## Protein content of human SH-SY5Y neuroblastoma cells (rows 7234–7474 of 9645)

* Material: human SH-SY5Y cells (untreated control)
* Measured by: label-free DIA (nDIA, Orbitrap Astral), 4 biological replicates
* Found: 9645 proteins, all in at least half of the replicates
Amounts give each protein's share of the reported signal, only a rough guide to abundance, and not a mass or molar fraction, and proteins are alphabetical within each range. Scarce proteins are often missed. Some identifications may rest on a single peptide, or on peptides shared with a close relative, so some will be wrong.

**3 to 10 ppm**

| Gene | Accession | Name |
| --- | --- | --- |
| AGFG2 | O95081 | Arf-GAP domain and FG repeat-containing protein 2 |
| AJUBA | Q96IF1 | LIM domain-containing protein ajuba |
| ALAS1 | P13196 | 5-aminolevulinate synthase, non-specific, mitochondrial |
| ANGPTL2 | Q9UKU9 | Angiopoietin-related protein 2 |
| ANKRD49 | Q8WVL7 | Ankyrin repeat domain-containing protein 49 |
| APLF | Q8IW19 | Aprataxin and PNK-like factor |
| APOBEC3F | Q8IUX4 | DNA dC->dU-editing enzyme APOBEC-3F |
| APPBP2 | Q92624 | Amyloid protein-binding protein 2 |
| AREL1 | O15033 | Apoptosis-resistant E3 ubiquitin protein ligase 1 |
| ARHGAP26 | Q9UNA1 | Rho GTPase-activating protein 26 |
| ARHGEF28 | Q8N1W1 | Rho guanine nucleotide exchange factor 28 |
| ARID4A | P29374 | AT-rich interactive domain-containing protein 4A |
| ARMCX5 | Q6P1M9 | Armadillo repeat-containing X-linked protein 5 |
| ASTE1 | Q2TB18 | Single-strand DNA endonuclease ASTE1 |
| ASXL1 | Q8IXJ9 | Polycomb group protein ASXL1 |
| ATG4A | Q8WYN0 | Cysteine protease ATG4A |
| BBS5 | Q8N3I7 | BBSome complex member BBS5 |
| BCL11A | Q9H165 | BCL11 transcription factor A |
| BIN3 | Q9NQY0 | Bridging integrator 3 |
| BRMS1 | Q9HCU9 | Breast cancer metastasis-suppressor 1 |
| BST1 | Q10588 | ADP-ribosyl cyclase/cyclic ADP-ribose hydrolase 2 |
| BTBD1 | Q9H0C5 | BTB/POZ domain-containing protein 1 |
| C1orf174 | Q8IYL3 | UPF0688 protein C1orf174 |
| C3 | P01024 | Complement C3 |
| CACFD1 | Q9UGQ2 | Calcium channel flower homolog |
| CARNMT1 | Q8N4J0 | Carnosine N-methyltransferase |
| CCDC106 | Q9BWC9 | Coiled-coil domain-containing protein 106 |
| CCNT2 | O60583 | Cyclin-T2 |
| CDC42SE2 | Q9NRR3 | CDC42 small effector protein 2 |
| CENPN | Q96H22 | Centromere protein N |
| CENPW | Q5EE01 | Centromere protein W |
| CFAP46 | Q8IYW2 | Cilia- and flagella-associated protein 46 |
| CHD6 | Q8TD26 | Chromodomain-helicase-DNA-binding protein 6 |
| CHPT1 | Q8WUD6 | Cholinephosphotransferase 1 |
| CLU | P10909 | Clusterin |
| CNTLN | Q9NXG0 | Centlein |
| CRCP | O75575 | DNA-directed RNA polymerase III subunit RPC9 |
| CSTPP1 | Q9H6J7 | Centriolar satellite-associated tubulin polyglutamylase complex regulator 1 |
| CTBS | Q01459 | Di-N-acetylchitobiase |
| CTSH | P09668 | Pro-cathepsin H |
| CUL9 | Q8IWT3 | Cullin-9 |
| CYSTM1 | Q9H1C7 | Cysteine-rich and transmembrane domain-containing protein 1 |
| DBF4 | Q9UBU7 | Protein DBF4 homolog A |
| DCAF6 | Q58WW2 | DDB1- and CUL4-associated factor 6 |
| DENND11 | A4D1U4 | DENN domain-containing protein 11 |
| DHRS11 | Q6UWP2 | Dehydrogenase/reductase SDR family member 11 |
| DHRS13 | Q6UX07 | Dehydrogenase/reductase SDR family member 13 |
| DNMT3B | Q9UBC3 | DNA (cytosine-5)-methyltransferase 3B |
| DTNB | O60941 | Dystrobrevin beta |
| DTWD1 | Q8N5C7 | tRNA-uridine aminocarboxypropyltransferase 1 |
| DUSP22 | Q9NRW4 | Dual specificity protein phosphatase 22 |
| DYNC2I1 | Q8WVS4 | Cytoplasmic dynein 2 intermediate chain 1 |
| DYNC2LI1 | Q8TCX1 | Cytoplasmic dynein 2 light intermediate chain 1 |
| DYNLT2B | Q8WW35 | Dynein light chain Tctex-type protein 2B |
| E2F3 | O00716 | Transcription factor E2F3 |
| EEPD1 | Q7L9B9 | Endonuclease/exonuclease/phosphatase family domain-containing protein 1 |
| EFCAB2 | Q5VUJ9 | Dynein regulatory complex protein 8 |
| EFNB2 | P52799 | Ephrin-B2 |
| ELAC1 | Q9H777 | Zinc phosphodiesterase ELAC protein 1 |
| ENOSF1 | Q7L5Y1 | Mitochondrial enolase superfamily member 1 |
| ENTPD6 | O75354 | Ectonucleoside triphosphate diphosphohydrolase 6 |
| ERICH1 | Q86X53 | Glutamate-rich protein 1 |
| ESRRB | O95718 | Steroid hormone receptor ERR2 |
| ESRRG | P62508 | Estrogen-related receptor gamma |
| FBXL16 | Q8N461 | F-box/LRR-repeat protein 16 |
| FBXO9 | Q9UK97 | F-box only protein 9 |
| FEM1C | Q96JP0 | Protein fem-1 homolog C |
| FGD3 | Q5JSP0 | FYVE, RhoGEF and PH domain-containing protein 3 |
| FHOD3 | Q2V2M9 | FH1/FH2 domain-containing protein 3 |
| FSTL1 | Q12841 | Follistatin-related protein 1 |
| GALNT13 | Q8IUC8 | Polypeptide N-acetylgalactosaminyltransferase 13 |
| GALNT14 | Q96FL9 | Polypeptide N-acetylgalactosaminyltransferase 14 |
| GALNT6 | Q8NCL4 | Polypeptide N-acetylgalactosaminyltransferase 6 |
| GATAD1 | Q8WUU5 | GATA zinc finger domain-containing protein 1 |
| GATM | P50440 | Glycine amidinotransferase, mitochondrial |
| GCAT | O75600 | 2-amino-3-ketobutyrate coenzyme A ligase, mitochondrial |
| GDPGP1 | Q6ZNW5 | GDP-D-glucose phosphorylase 1 |
| GLCE | O94923 | D-glucuronyl C5-epimerase |
| GPN2 | Q9H9Y4 | GPN-loop GTPase 2 |
| GREB1 | Q4ZG55 | Protein GREB1 |
| GTF2H5 | Q6ZYL4 | General transcription factor IIH subunit 5 |
| GZF1 | Q9H116 | GDNF-inducible zinc finger protein 1 |
| H2AC18 | Q6FI13 | Histone H2A type 2-A |
| H2BC18/H2BC9 | Q5QNW6 | Histone H2B type 2-F |
| H3-3A | P84243 | Histone H3.3 |
| HACD1 | B0YJ81 | Very-long-chain (3R)-3-hydroxyacyl-CoA dehydratase 1 |
| HJURP | Q8NCD3 | Holliday junction recognition protein |
| HOXC8 | P31273 | Homeobox protein Hox-C8 |
| IFT46 | Q9NQC8 | Intraflagellar transport protein 46 homolog |
| IGSF1 | Q8N6C5 | Immunoglobulin superfamily member 1 |
| ITM2B | Q9Y287 | Integral membrane protein 2B |
| JMJD4 | Q9H9V9 | 2-oxoglutarate and iron-dependent oxygenase JMJD4 |
| JMJD8 | Q96S16 | JmjC domain-containing protein 8 |
| KBTBD8 | Q8NFY9 | Kelch repeat and BTB domain-containing protein 8 |
| KDM8 | Q8N371 | Bifunctional peptidase and arginyl-hydroxylase JMJD5 |
| KIAA1586 | Q9HCI6 | E3 SUMO-protein ligase KIAA1586 |
| KIF18A | Q8NI77 | Kinesin-like protein KIF18A |
| KLHDC2 | Q9Y2U9 | Kelch domain-containing protein 2 |
| KPTN | Q9Y664 | KICSTOR complex protein kaptin |
| LDLRAP1 | Q5SW96 | Low density lipoprotein receptor adapter protein 1 |
| LLGL2 | Q6P1M3 | LLGL scribble cell polarity complex component 2 |
| LRP8 | Q14114 | Low-density lipoprotein receptor-related protein 8 |
| LSAMP | Q13449 | Limbic system-associated membrane protein |
| LTO1 | Q8WV07 | Protein LTO1 homolog |
| MAF1 | Q9H063 | Repressor of RNA polymerase III transcription MAF1 homolog |
| MAGED4 | Q96JG8 | Melanoma-associated antigen D4 |
| MAN2A2 | P49641 | Alpha-mannosidase 2x |
| MANBAL | Q9NQG1 | Protein MANBAL |
| MAP3K5 | Q99683 | Mitogen-activated protein kinase kinase kinase 5 |
| MAP7 | Q14244 | Ensconsin |
| MAST3 | O60307 | Microtubule-associated serine/threonine-protein kinase 3 |
| MBOAT1 | Q6ZNC8 | Membrane-bound glycerophospholipid O-acyltransferase 1 |
| MDM4 | O15151 | Protein Mdm4 |
| MEIS1 | O00470 | Homeobox protein Meis1 |
| MEST | Q5EB52 | Mesoderm-specific transcript homolog protein |
| MGAT4B | Q9UQ53 | Alpha-1,3-mannosyl-glycoprotein 4-beta-N-acetylglucosaminyltransferase B |
| MGRN1 | O60291 | E3 ubiquitin-protein ligase MGRN1 |
| MICOS13 | Q5XKP0 | MICOS complex subunit MIC13 |
| MID1 | O15344 | E3 ubiquitin-protein ligase Midline-1 |
| MIEF1 | Q9NQG6 | Mitochondrial dynamics protein MIEF1 |
| MIER2 | Q8N344 | Mesoderm induction early response protein 2 |
| MLXIP | Q9HAP2 | MLX-interacting protein |
| MON1B | Q7L1V2 | Vacuolar fusion protein MON1 homolog B |
| MSX2 | P35548 | Homeobox protein MSX-2 |
| MT-ATP8 | P03928 | ATP synthase F(0) complex subunit 8 |
| MT-CYB | P00156 | Cytochrome b |
| MTURN | Q8N3F0 | Maturin |
| MUL1 | Q969V5 | Mitochondrial ubiquitin ligase activator of NFKB 1 |
| MYO10 | Q9HD67 | Unconventional myosin-X |
| MYSM1 | Q5VVJ2 | Deubiquitinase MYSM1 |
| N4BP2 | Q86UW6 | NEDD4-binding protein 2 |
| NAV2 | Q8IVL1 | Neuron navigator 2 |
| NCOA1 | Q15788 | Nuclear receptor coactivator 1 |
| NCR3LG1 | Q68D85 | Natural cytotoxicity triggering receptor 3 ligand 1 |
| NEK4 | P51957 | Serine/threonine-protein kinase Nek4 |
| NFATC4 | Q14934 | Nuclear factor of activated T-cells, cytoplasmic 4 |
| NID1 | P14543 | Nidogen-1 |
| NKIRAS1 | Q9NYS0 | NF-kappa-B inhibitor-interacting Ras-like protein 1 |
| NME6 | O75414 | Nucleoside diphosphate kinase 6 |
| OBI1 | Q5W0B1 | ORC ubiquitin ligase 1 |
| OGDHL | Q9ULD0 | 2-oxoglutarate dehydrogenase-like, mitochondrial |
| OSBPL6 | Q9BZF3 | Oxysterol-binding protein-related protein 6 |
| PABIR2 | Q7Z309 | PABIR family member 2 |
| PARP14 | Q460N5 | Protein mono-ADP-ribosyltransferase PARP14 |
| PARPBP | Q9NWS1 | PCNA-interacting partner |
| PBLD | P30039 | Phenazine biosynthesis-like domain-containing protein |
| PDE10A | Q9Y233 | cAMP and cAMP-inhibited cGMP 3',5'-cyclic phosphodiesterase 10A |
| PDPK1 | O15530 | 3-phosphoinositide-dependent protein kinase 1 |
| PDZRN3 | Q9UPQ7 | E3 ubiquitin-protein ligase PDZRN3 |
| PEX6 | Q13608 | Peroxisomal ATPase PEX6 |
| PIGP | P57054 | Phosphatidylinositol N-acetylglucosaminyltransferase subunit P |
| PIMREG | Q9BSJ6 | Protein PIMREG |
| PLCD1 | P51178 | 1-phosphatidylinositol 4,5-bisphosphate phosphodiesterase delta-1 |
| PLXNA4 | Q9HCM2 | Plexin-A4 |
| PNMA8B | Q9ULN7 | Paraneoplastic antigen-like protein 8B |
| POLR2J | P52435 | DNA-directed RNA polymerase II subunit RPB11-a |
| PPP2R3C | Q969Q6 | Serine/threonine-protein phosphatase 2A regulatory subunit B'' subunit gamma |
| PREX1 | Q8TCU6 | Phosphatidylinositol 3,4,5-trisphosphate-dependent Rac exchanger 1 protein |
| PRKX | P51817 | cAMP-dependent protein kinase catalytic subunit PRKX |
| PRND | Q9UKY0 | Prion-like protein doppel |
| PROSER1 | Q86XN7 | Proline and serine-rich protein 1 |
| PRRX2 | Q99811 | Paired mesoderm homeobox protein 2 |
| PTCD2 | Q8WV60 | Pentatricopeptide repeat-containing protein 2, mitochondrial |
| PTRH1 | Q86Y79 | Peptidyl-tRNA hydrolase |
| PTTG1 | O95997 | Securin |
| PYROXD1 | Q8WU10 | Pyridine nucleotide-disulfide oxidoreductase domain-containing protein 1 |
| RAB28 | P51157 | Ras-related protein Rab-28 |
| RASA3 | Q14644 | Ras GTPase-activating protein 3 |
| RBM20 | Q5T481 | RNA-binding protein 20 |
| RBMS2 | Q15434 | RNA-binding motif, single-stranded-interacting protein 2 |
| RERG | Q96A58 | Ras-related and estrogen-regulated growth inhibitor |
| RGP1 | Q92546 | RAB6A-GEF complex partner protein 2 |
| RGS11 | O94810 | Regulator of G-protein signaling 11 |
| RHPN2 | Q8IUC4 | Rhophilin-2 |
| ROMO1 | P60602 | Reactive oxygen species modulator 1 |
| ROR2 | Q01974 | Tyrosine-protein kinase transmembrane receptor ROR2 |
| RUNDC3B | Q96NL0 | RUN domain-containing protein 3B |
| SCAPER | Q9BY12 | S phase cyclin A-associated protein in the endoplasmic reticulum |
| SELENOM | Q8WWX9 | Selenoprotein M |
| SERPINI1 | Q99574 | Neuroserpin |
| SFXN5 | Q8TD22 | Sideroflexin-5 |
| SGPP1 | Q9BX95 | Sphingosine-1-phosphate phosphatase 1 |
| SH3BP2 | P78314 | SH3 domain-binding protein 2 |
| SHB | Q15464 | SH2 domain-containing adapter protein B |
| SIPA1L2 | Q9P2F8 | Signal-induced proliferation-associated 1-like protein 2 |
| SLC25A53 | Q5H9E4 | Solute carrier family 25 member 53 |
| SLC35F2 | Q8IXU6 | Solute carrier family 35 member F2 |
| SLC38A7 | Q9NVC3 | Sodium-coupled neutral amino acid transporter 7 |
| SLC39A1 | Q9NY26 | Zinc transporter ZIP1 |
| SLC9A6 | Q92581 | Sodium/hydrogen exchanger 6 |
| SLX4 | Q8IY92 | Structure-specific endonuclease subunit SLX4 |
| SMIM8 | Q96KF7 | Small integral membrane protein 8 |
| SMTN | P53814 | Smoothelin |
| SNAP47 | Q5SQN1 | Synaptosomal-associated protein 47 |
| SNRK | Q9NRH2 | SNF-related serine/threonine-protein kinase |
| SP110 | Q9HB58 | Sp110 nuclear body protein |
| SPA17 | Q15506 | Sperm surface protein Sp17 |
| SRGAP1 | Q7Z6B7 | SLIT-ROBO Rho GTPase-activating protein 1 |
| ST7 | Q9NRC1 | Suppressor of tumorigenicity 7 protein |
| STIL | Q15468 | SCL-interrupting locus protein |
| STIM2 | Q9P246 | Stromal interaction molecule 2 |
| STK35 | Q8TDR2 | Serine/threonine-protein kinase 35 |
| TADA2A | O75478 | Transcriptional adapter 2-alpha |
| TCEANC2 | Q96MN5 | Transcription elongation factor A N-terminal and central domain-containing protein 2 |
| TDG | Q13569 | G/T mismatch-specific thymine DNA glycosylase |
| TEAD3 | Q99594 | Transcriptional enhancer factor TEF-5 |
| TET2 | Q6N021 | Methylcytosine dioxygenase TET2 |
| TFE3 | P19532 | Transcription factor E3 |
| THBS3 | P49746 | Thrombospondin-3 |
| THUMPD2 | Q9BTF0 | U6 snRNA (guanine-N(2))-methyltransferase THUMPD2 |
| TLNRD1 | Q9H1K6 | Talin rod domain-containing protein 1 |
| TMEM102 | Q8N9M5 | Transmembrane protein 102 |
| TMEM18 | Q96B42 | Transmembrane protein 18 |
| TMOD2 | Q9NZR1 | Tropomodulin-2 |
| TNFAIP8 | O95379 | Tumor necrosis factor alpha-induced protein 8 |
| TRAF3IP1 | Q8TDR0 | TRAF3-interacting protein 1 |
| TRPS1 | Q9UHF7 | Zinc finger transcription factor Trps1 |
| TSPAN9 | O75954 | Tetraspanin-9 |
| TSR2 | Q969E8 | Pre-rRNA-processing protein TSR2 homolog |
| TTC9 | Q92623 | Tetratricopeptide repeat protein 9A |
| TULP3 | O75386 | Tubby-related protein 3 |
| TYMP | P19971 | Thymidine phosphorylase |
| UNKL | Q9H9P5 | Putative E3 ubiquitin-protein ligase UNKL |
| UPRT | Q96BW1 | Uracil phosphoribosyltransferase homolog |
| UQCC4 | Q4G0I0 | Ubiquinol-cytochrome c reductase complex assembly factor 4 |
| UTP23 | Q9BRU9 | rRNA-processing protein UTP23 homolog |
| UXS1 | Q8NBZ7 | UDP-glucuronic acid decarboxylase 1 |
| VANGL1 | Q8TAA9 | Vang-like protein 1 |
| VHL | P40337 | von Hippel-Lindau disease tumor suppressor |
| WASH6P | Q9NQA3 | WAS protein family homolog 6 |
| WNK2 | Q9Y3S1 | Serine/threonine-protein kinase WNK2 |
| WWC2 | Q6AWC2 | Protein WWC2 |
| YIPF1 | Q9Y548 | Protein YIPF1 |
| ZDHHC18 | Q9NUE0 | Palmitoyltransferase ZDHHC18 |
| ZFHX4 | Q86UP3 | Zinc finger homeobox protein 4 |
| ZNF345 | Q14585 | Zinc finger protein 345 |
| ZNF407 | Q9C0G0 | Zinc finger protein 407 |
| ZNF608 | Q9ULD9 | Zinc finger protein 608 |
| ZNF646 | O15015 | Zinc finger protein 646 |
| ZNF696 | Q9H7X3 | Zinc finger protein 696 |
| ZNF704 | Q6ZNC4 | Zinc finger protein 704 |